Mettl1 (tRNA (guanine-N(7)-)-methyltransferase), Rattus norvegicus [M0R637]

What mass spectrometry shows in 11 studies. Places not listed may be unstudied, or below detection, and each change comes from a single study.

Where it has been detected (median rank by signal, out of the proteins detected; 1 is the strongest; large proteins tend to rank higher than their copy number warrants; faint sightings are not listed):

• PC12 cells — no. 1800 of 3900 (1 study)
• RCS cells — no. 1800 of 3400 (1 study)
• cultured neuronal cells — no. 2700 of 6300 (1 study)
• INS-1E cells — no. 3700 of 10000 (1 study)
• heart primordium — no. 3300 of 7200 (1 study)
• spermatids — no. 2700 of 4200 (1 study)
• spinal cord — no. 3600 of 7100 (1 study)
• Sertoli cells — no. 2900 of 4400 (1 study)
• primitive heart tube — no. 3800 of 7100 (1 study)
• INS-1 cells — no. 3300 of 5000 (1 study)
• NR8383 cells — no. 4000 of 6000 (1 study)
• bone marrow mesenchymal stromal cells — no. 4500 of 7300 (1 study)

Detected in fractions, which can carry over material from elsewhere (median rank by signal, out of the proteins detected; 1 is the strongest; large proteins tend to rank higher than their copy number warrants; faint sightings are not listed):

• INS-1E cells, cytoplasm — no. 1800 of 6800 (1 study)

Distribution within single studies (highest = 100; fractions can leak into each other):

• fractions of INS-1E cells: cytoplasm 100, whole 40, membranes 3, nucleus 2

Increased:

• membrane-enriched fraction of rat L6 myoblast cell line differentiated into myotubes | 1 day of differentiation vs undifferentiated myoblasts | 1.6-fold (n=3)
• membrane-enriched fraction of rat L6 myoblast cell line differentiated into myotubes | 3 days of differentiation vs undifferentiated myoblasts | 2.1-fold (n=3)
• membrane-enriched fraction of rat L6 myoblast cell line differentiated into myotubes | 7-day myotubes vs undifferentiated myoblasts | 2.3-fold (n=3)

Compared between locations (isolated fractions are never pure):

• Rattus norvegicus INS-1E cells | cytoplasm vs total lysate | 2-fold higher (n=3)
• Rattus norvegicus INS-1E cells | membrane fraction vs total lysate | 16-fold lower (n=3)
• Rattus norvegicus INS-1E cells | nucleus vs total lysate | 18-fold lower (n=3)